== Tyrosine-protein kinase SYK (Syk), Mus musculus ==

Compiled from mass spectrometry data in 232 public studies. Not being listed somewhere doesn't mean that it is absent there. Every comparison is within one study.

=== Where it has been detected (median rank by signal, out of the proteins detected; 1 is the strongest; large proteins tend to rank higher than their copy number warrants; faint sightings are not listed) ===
- bone marrow pro/pre-B cells [#99 of 4200 (1 study)]
- B cells [#130 of 6000 (3 studies, 100 to 1400)]
- spleen B cells [#190 of 5900 (2 studies, 120 to 260)]
- lung neutrophils [#210 of 4000 (2 studies, 180 to 240)]
- alveolar macrophages [#240 of 4000 (1 study)]
- marginal zone B cells [#320 of 4900 (1 study)]
- splenic marginal zone B cells [#320 of 4900 (1 study)]
- peritoneal exudate cells [#340 of 4700 (1 study)]
- dorsal root ganglion macrophages [#230 of 1900 (1 study)]
- activated B cells [#510 of 7800 (2 studies, 500 to 520)]
- spinal cord macrophages [#550 of 8400 (1 study)]
- bone marrow neutrophils [#390 of 4000 (3 studies, 220 to 1300)]
- preosteoclasts [#460 of 5600 (1 study)]
- osteoclasts [#400 of 3400 (1 study)]
- monocytic MDSCs [#310 of 1900 (1 study)]
- splenic red pulp macrophages [#590 of 6400 (1 study)]
- blood progenitor cells [#720 of 8300 (1 study)]
- bone marrow inflammatory monocytes [#660 of 6700 (1 study)]
- bone marrow-derived macrophages (Mus musculus with Mycobacterium avium) [#380 of 2100 (1 study)]
- preMegE bone marrow progenitors [#560 of 4200 (1 study)]
- bone marrow-derived macrophages [#520 of 3600 (13 studies, middle half 430 to 740)]
- bone marrow monocytes [#570 of 4100 (1 study)]
- pre-B cells [#490 of 3000 (2 studies, 160 to 820)]
- peritoneal mast cells [#620 of 4700 (1 study)]
- spleen [#750 of 6300 (12 studies, middle half 350 to 1200)]
- AML cells [#710 of 5600 (1 study)]
- bone marrow-derived dendritic cells [#520 of 2900 (2 studies, 440 to 610)]
- lineage-negative bone marrow cells [#680 of 4000 (1 study)]
- leukemia stem cells [#870 of 6100 (2 studies, 65 to 1700)]
- Hoxb8-derived neutrophils [#700 of 3900 (1 study)]
- cultured microglia [#960 of 7000 (1 study)]
- blood basophils [#700 of 3700 (1 study)]
- bone marrow [#810 of 4400 (4 studies, 770 to 890)]
- Hoxb8-derived macrophages [#870 of 5100 (2 studies, 690 to 1000)]
- peritoneal macrophages [#1000 of 6800 (1 study)]
- dendritic cells [#300 of 560 (1 study)]
- synovial fluid [#560 of 2000 (1 study)]
- blood myeloid cells [#1000 of 6000 (1 study)]
- preCFU-E bone marrow progenitors [#920 of 4400 (1 study)]
- cecal submucosal edema [#640 of 2100 (1 study)]
- IMG microglial cells [#1300 of 7700 (2 studies, 1200 to 1300)]
- BV-2 cells [#1100 of 6100 (4 studies, 1000 to 1400)]
- microglia [#1100 of 5600 (10 studies, middle half 1000 to 1800)]
- bone marrow-derived dendritic cells (Mus musculus with Murine coronavirus) [#750 of 2600 (1 study)]
- N9 microglia [#1200 of 6300 (1 study)]
- immortalized bone marrow-derived macrophages [#1000 of 4400 (5 studies, 980 to 1500)]
- MutuDC cells [#1300 of 6400 (1 study)]
- hepatocellular carcinoma tumor [#550 of 1100 (1 study)]
- macrophages [#1300 of 5500 (2 studies, 720 to 1800)]
- hematopoietic progenitor cells [#1400 of 6600 (1 study)]
- bone marrow stromal cells [#510 of 800 (1 study)]
- gonadal white adipocytes [#1600 of 7600 (1 study)]
- kidney abscess (Mus musculus with Staphylococcus aureus) [#860 of 2100 (1 study)]
- liver-recruited macrophages [#1300 of 4600 (1 study)]
- LSK hematopoietic stem and progenitor cells [#740 of 1500 (1 study)]
- immortalized macrophages [#1300 of 4900 (1 study)]
- Hoxb8-FL cells [#1000 of 2600 (1 study)]
- visceral adipose tissue [#1900 of 8700 (1 study)]
- colon epithelial cells [#1600 of 5800 (4 studies, 1400 to 2900)]
- natural killer cells [#1400 of 4600 (2 studies, 630 to 2200)]
- fetal liver HSPCs [#1400 of 3800 (1 study)]
- CD4+ T cells [#2100 of 7100 (4 studies, 1200 to 3700)]
- right atrium [#1900 of 5500 (2 studies, 1800 to 2000)]
- calvaria [#1800 of 4600 (1 study)]
- Ba/F3 cells [#1900 of 4900 (3 studies, 1800 to 2100)]
- forearm bone [#2200 of 6400 (1 study)]
- Hoxb8 progenitor cells [#1900 of 4800 (1 study)]
- mast cells [#2300 of 6600 (1 study)]
- pelvis [#2300 of 6100 (1 study)]
- heart left ventricle [#2100 of 5000 (3 studies, 1700 to 2400)]
- left atrium [#2200 of 5300 (2 studies)]
- T cells [#2400 of 6100 (1 study)]
- RAW264.7 cells [#2200 of 4900 (3 studies, 370 to 2900)]
- colon (Mus musculus with Citrobacter rodentium) [#2100 of 4700 (1 study)]
- subcutaneous adipose tissue [#2400 of 6200 (2 studies, 2200 to 2700)]
- distal colon [#2400 of 6000 (1 study)]
- femur [#2500 of 6200 (1 study)]
- cecum [#2200 of 4200 (1 study)]
- thymus [#2900 of 7800 (3 studies, 1400 to 3200)]
- proximal colon [#2600 of 5900 (1 study)]
- colon [#2400 of 4800 (7 studies, 1500 to 4900)]
- embryonic stem cells [#2900 of 7200 (5 studies, 2700 to 5400)]
- epididymal white adipose tissue [#2500 of 5500 (4 studies, 1400 to 4300)]
- ileum [#2700 of 6100 (1 study)]
- activated splenocytes [#2500 of 5000 (1 study)]
- cortical GFP-negative cells [#2200 of 3900 (2 studies, 1400 to 3000)]
- lung [#2800 of 6000 (16 studies, middle half 2100 to 3300)]
- ovary [#2700 of 5900 (1 study)]
- BMA3.1A7 cells [#2700 of 5500 (1 study)]
- kidney [#3100 of 6800 (3 studies, 2800 to 5900)]
- small intestine [#2900 of 6000 (2 studies, 2800 to 3000)]
- cortical astrocytes [#3000 of 6500 (1 study)]
- diaphragm [#3000 of 6100 (1 study)]
- subcutaneous white adipose tissue [#3000 of 6100 (3 studies, 2500 to 3200)]
- right ventricle [#2700 of 4900 (2 studies, 2400 to 3000)]
- lung tumor [#2900 of 5500 (1 study)]
- inhibitory forebrain neurons [#2400 of 3800 (1 study)]
- large intestine [#3400 of 7300 (1 study)]
- left ventricle [#2800 of 4900 (3 studies, 2300 to 3600)]
- forebrain [#3600 of 7600 (1 study)]
- fibroblasts [#3700 of 7900 (1 study)]
- pluripotent stem cells [#3500 of 7000 (1 study)]
- C2C12 cells [#3700 of 7200 (1 study)]
- pericytes [#3200 of 5000 (1 study)]
- embryonic fibroblasts [#4000 of 7700 (5 studies, 1400 to 4500)]
- intestinal epithelial cells [#3900 of 7300 (1 study)]
- brown adipose tissue [#3800 of 6600 (2 studies, 3600 to 3900)]
- colon epithelium (Mus musculus with Citrobacter rodentium) [#3700 of 6300 (1 study)]
- heart [#3200 of 4700 (12 studies, middle half 2700 to 3700)]
- paw skin [#3900 of 6900 (2 studies, 3500 to 4400)]
- retina [#4100 of 7300 (1 study)]
- intestine [#4400 of 8000 (1 study)]
- neuroblastoma tumor [#4500 of 8200 (2 studies, 4100 to 4900)]
- stomach [#4400 of 7700 (3 studies, 4000 to 5200)]
- liver [#4100 of 6600 (16 studies, middle half 3400 to 4400)]
- gonadal adipose tissue [#4000 of 6400 (1 study)]
- adipose tissue [#4400 of 6500 (1 study)]
- lymph node T cells [#4500 of 7000 (1 study)]
- liver sinusoidal endothelial cells [#4400 of 6500 (1 study)]
- NSC-34 cells [#4400 of 6300 (1 study)]
- somites [#4900 of 7800 (1 study)]
- CD8+ T cells [#4500 of 6500 (1 study)]
- anterior presomitic mesoderm [#4900 of 7800 (1 study)]
- thoracic aorta [#5000 of 7900 (1 study)]
- posterior presomitic mesoderm [#5100 of 7800 (1 study)]
- brain [#6300 of 11000 (1 study)]

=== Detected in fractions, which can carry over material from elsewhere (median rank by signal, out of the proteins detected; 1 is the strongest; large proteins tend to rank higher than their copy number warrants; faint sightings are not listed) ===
- spleen, integral membranes [#57 of 2200 (1 study)]
- bone marrow-derived dendritic cells, phagosomes [#210 of 2300 (1 study)]
- bone marrow-derived macrophages, phagosomes [#390 of 2100 (1 study)]
- bone marrow, cytoplasm [#890 of 7300 (1 study)]
- bone marrow neutrophils, neutrophil extracellular traps [#740 of 4600 (1 study)]
- blood plasma, extracellular vesicles [#450 of 1500 (1 study)]
- bone marrow neutrophils, neutrophil extracellular traps (Mus musculus with SFTS virus) [#950 of 4200 (1 study)]
- RAW264.7 cells, phagosomes [#830 of 2800 (1 study)]
- bone marrow, membranes [#1600 of 8500 (1 study)]

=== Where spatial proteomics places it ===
- cytosol [RAW264.7 cells]

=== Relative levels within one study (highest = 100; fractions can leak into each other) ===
- right atrium 100, left atrium 59, left ventricle 51, right ventricle 41
- spleen 100, lung 26, thymus 11
- spleen 100, bone marrow 81, lung 24, small intestine 17, down to liver 9

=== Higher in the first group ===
- splenic follicular B cells from mice, sorted and activated in culture with anti-IgM and IL-4 for 24 h | Myc knockout vs control | 1.7× (n=3)
- primary B cells from mouse lymph nodes, activated in culture | rapamycin vs no rapamycin, both with anti-IgM + anti-CD40 + IL-4 | 1.6× (n=3)
- primary B cells from mouse lymph nodes | MYCi361 vs untreated, both activated | 1.7× (n=3)
- splenic CD23+ B cells from mice, purified and stimulated in vitro | TLR9 ligand added vs none, in wild-type B cells stimulated with anti-IgM and anti-CD40 | 2.8× (n=4)
- splenic CD23+ B cells from mice, purified and stimulated in vitro | TLR9 ligand added vs none, in Rock1 knockout B cells stimulated with anti-IgM and anti-CD40 | 3.5× (n=4)
- cytoplasmic fraction of bone marrow cells from INR leukemic mice co-cultured with bone marrow endothelial cells | Compound 27 Elovl1 inhibitor (5 days) vs vehicle | 1.6× (n=3)
- interscapular brown adipose tissue of mice | high-fat diet vs normal chow diet | 1.7× (n=4)
- mouse CD8 T cells activated and expanded in culture for 8 days | SGC-0946 vs DMSO | 6× (n=4)
- CD8 T cells from spleen of mice | Ant2 knockout vs wild type | quantified only in Ant2 knockout (n=5)
- decellularized extracellular matrix of colon from mice | DSS colitis day 10 vs healthy | 2× (n=5)
- epididymal visceral white adipose tissue of mice | 8 weeks high-fat diet vs 8 weeks regular chow | 15× (n=5)
- epididymal visceral white adipose tissue of mice | 4 weeks high-fat diet then 4 weeks chow vs 8 weeks regular chow | 15× (n=5)
- mouse embryonic stem cell-derived gastruloids | 96 h vs 0 h | 1.6× (n=3)
- NP-40 soluble fraction of left ventricles of 14-17 week old mice | Rbm20 P635L knock-in vs wild type | 1.3× (n=6)
- NP-40 soluble fraction of left ventricles of 14-17 week old mice | Rbm20 R636Q knock-in vs wild type | 1.5× (n=6)
- neutrophils differentiated from mouse Hoxb8 cells for 4 days vs mouse Hoxb8 cell-derived progenitors, before differentiation | day 4 neutrophils vs day 0 progenitors, control cells | 4.4× (n=3)
- immortalized adult-derived mouse microglial (IMG) cells | LPS (24 h) vs untreated, in wild type cells | 2.1× (n=3)
- immortalized adult-derived mouse microglial (IMG) cells | LPS (24 h) vs untreated, in Kdm5b knockout cells | 1.7× (n=3)
- immortalized bone-marrow-derived macrophages from mice | Pam3CSK4 (100 ng/mL, 6 h) vs untreated | 1.6× (n=3)
- immortalized bone-marrow-derived macrophages from mice | extracellular Kdo2-lipid A (1 ng/mL, 24 h) vs untreated | 1.6× (n=3)
- immortalized bone-marrow-derived macrophages from mice | Pam3CSK4 priming then transfected Kdo2-lipid A vs untreated | 2.1× (n=3)
- immortalized mouse macrophages (wild type) | LPS (24 h) vs untreated | 1.9× (n=3)
- immortalized mouse macrophages with CRISPR MARCKS knockout | LPS (24 h) vs untreated, in MARCKS knockout cells | 1.8× (n=3)
- leukemia stem cell-enriched GFP+Kit+ bone marrow cells from mice transplanted with LSK cells transduced with an oncogene | AML1-ETO-driven vs MLL-AF9-driven leukemia | 1.9× (n=4)
- liver of mice | CDAHFD vs regular chow | 2.1× (n=6)
- liver of male C57BL/6 mice | CCl4 vs olive oil control | 1.7× (n=3)
- liver of mice | advanced NASH (fibrotic) vs normal | 4.3× (n=8)
- liver of adult male mice | fast food-mimicking diet vs low-fat diet, both at 22 °C for 16 weeks | 2.4× (n=6)
- liver of adult male mice | fast food-mimicking diet vs low-fat diet, both at 22 °C for 24 weeks | 2.3× (n=6)
- lungs of adult mice with doxycycline-inducible Nedd4-2 deletion in lung epithelial cells and littermate controls | Nedd4-2 conditional knockout vs control, both on vehicle food | 1.9× (n=8)
- lung tissue of mice | bleomycin vs saline, in Vcan heterozygous mice | 3.3× (n=3)
- mouse macrophages in culture | Neisseria OMVs (50 µg/mL, 24 h) vs PBS | 2.6× (n=3)
- purified monocytic myeloid-derived suppressor cells differentiated ex vivo from bone marrow of C57BL/6 mice vs ex vivo differentiated bone marrow-derived myeloid cells of C57BL/6 mice cultured in B16F0-MCSF conditioned medium | monocytic MDSC vs TAM | 3.8× (n=3)
- pancreas of mice | cerulein-induced acute pancreatitis vs sham | 2.6× (n=6)
- right ventricle of adult mice | chronic hypoxia added to high-fat diet and L-NAME vs high-fat diet and L-NAME alone | 1.7× (n=5)
- sciatic nerve of 4-week-old male mice | spared nerve injury vs sham surgery, 14 days after | 1.7× (n=6)
- back skin of adult mice | imiquimod with vehicle gel vs vehicle gel only | 3× (n=6)
- spleen of C57BL/6J mice | 4 weeks vs 1 week of age | 3.2× (n=10)

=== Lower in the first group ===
- primary B cells from mouse lymph nodes, activated in culture | LPS + IL-4 stimulation vs naive | 2.7× (n=3)
- primary B cells from mouse lymph nodes | activated vs naive | 4.5× (n=3)
- CD19+ B cells sorted from lymph nodes of adult C57BL/6 mice | LPS and IL-4 (24 h) vs naive | 2.5× (n=3)
- B cells purified from lymph nodes of adult C57BL/6 mice | anti-CD40 + IL-4 (40 h) vs naive | 4.8× (n=3)
- B cells purified from lymph nodes of adult C57BL/6 mice | anti-IgM (40 h) vs naive | 4.9× (n=3)
- B cells purified from lymph nodes of adult C57BL/6 mice | anti-IgM + anti-CD40 (40 h) vs naive | 4.5× (n=3)
- B cells purified from lymph nodes of adult C57BL/6 mice | anti-IgM + anti-CD40 + IL-4 (40 h) vs naive | 21× (n=3)
- B cells purified from lymph nodes of adult C57BL/6 mice | anti-IgM + IL-4 (40 h) vs naive | 21× (n=3)
- sorted CD45-intermediate B220-intermediate IgM-negative pro- and pre-B cell precursors from bone marrow of mice | leukemia with heterozygous mutant IL7R vs control pro/pre-B cells | 1.6× (n=3)
- sorted CD45-intermediate B220-intermediate IgM-negative pro- and pre-B cell precursors from bone marrow of mice | leukemia with homozygous mutant IL7R vs control pro/pre-B cells | 4.1× (n=3)
- CD8+ T cells from wild-type mice | CD3/CD28 stimulation for 48 h vs not stimulated, Foxk1 knockout | 3× (n=4)
- EpCAM+ colonic epithelial cells sorted from distal colon of C57BL/6 mice | wild-type C. rodentium-attached cells (6 dpi) vs uninfected | 2× (n=3)
- EpCAM+ colonic epithelial cells sorted from distal colon of C57BL/6 mice | CRM12 C. rodentium-attached cells (6 dpi) vs uninfected | 2.2× (n=3)
- immortalized mouse embryonic fibroblasts | Lonp1 siRNA knockdown (48 h) vs non-targeting siRNA | quantified only in control (n=3)
- mouse E14Tg2a embryonic stem cells | 2iL to serum/LIF for 7 days vs 2iL | quantified only in 2iL ground state (n=3)
- mouse embryonic stem cell-derived gastruloids | 120 h vs 0 h | 1.7× (n=3)
- immortalized bone-marrow-derived macrophages from mice | extracellular lipid IVa vs extracellular Kdo2-lipid A (1 ng/mL, 24 h) | 1.8× (n=3)
- immortalized mouse macrophages with CRISPR MARCKS knockout | LPS (6 h) vs untreated, in MARCKS knockout cells | 1.5× (n=3)
- intestinal epithelial cells isolated from the colon of mice | wild-type Citrobacter rodentium infection vs uninfected | 1.4× (n=2)
- kidney of C57BL/6J mice | 4 weeks vs 1 week of age | quantified only in 1 week (n=10)
- liver of male C57BL/6 mice | NPLC0393 vs no NPLC0393, both with CCl4 | 1.4× (n=3)
- lungs of adult mice with doxycycline-inducible Nedd4-2 deletion in lung epithelial cells and littermate controls | pirfenidone vs vehicle in Nedd4-2 conditional knockout mice | 1.5× (n=8)
- CD11b-positive microglia isolated from cerebrum of mice | APP NL-G-F knock-in vs wild type, 12 months old | 2.7× (n=3)
- subcutaneous white adipose tissue of male C57BL/6J mice | cold (5 °C) vs thermoneutral (30 °C), 3 weeks | 2× (n=5)

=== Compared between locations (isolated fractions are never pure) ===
- Mus musculus | cTECs vs mTECs | 1.6× lower (n=3)
- Mus musculus | abscess vs cortex, 4 days post infection | quantified only in Abscess 4 dpi (n=3)
- Mus musculus | liver vs brain | 1.6× higher (n=2)
- Mus musculus | lung vs kidney | quantified only in lung (n=3)
- Mus musculus nuclear extract | lung vs liver, ZT7 | 5.1× higher (n=3)
- Mus musculus nuclear extract | lung vs liver, ZT10 | 4.3× higher (n=3)
- Mus musculus | sorted mast cells vs total peritoneal exudate cells | 2.6× lower (n=6)
- Mus musculus | pDC vs cDC1 | 1.9× higher (n=4)
- Mus musculus | preCFU-E vs preMegE, both wild type | 2× lower (n=3)
- heart tissue of mice | right atrium vs right ventricle | 2× higher (n=3)
- Mus musculus | thymus vs spleen | 10× lower (n=3)

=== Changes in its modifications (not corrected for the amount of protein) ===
- Y202 phosphotyrosine (P48025): mouse NMuMG mammary epithelial cells stably expressing the indicated construct | Fgfr2 lacking exon 18 vs full-length Fgfr2 | 4.4× lower (n=3)
- Y317 phosphotyrosine (P48025): mouse NMuMG mammary epithelial cells stably expressing the indicated construct | Fgfr2 lacking exon 18 vs full-length Fgfr2 | quantified only in Fgfr2-FL (n=3)